Dmel\CG4842 (Fat body protein 2), Drosophila melanogaster

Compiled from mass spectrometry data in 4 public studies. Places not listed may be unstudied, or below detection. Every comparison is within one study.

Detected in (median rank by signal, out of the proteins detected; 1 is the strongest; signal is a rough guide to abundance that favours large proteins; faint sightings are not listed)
head; no. 1700 of 5300 (3 studies, 790 to 1700)
larva; no. 2300 of 5000 (1 study)
prepupa; no. 3000 of 6900 (1 study)

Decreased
Lsp2 knockdown vs control [Drosophila melanogaster prepupae]: 1.5x (n=6)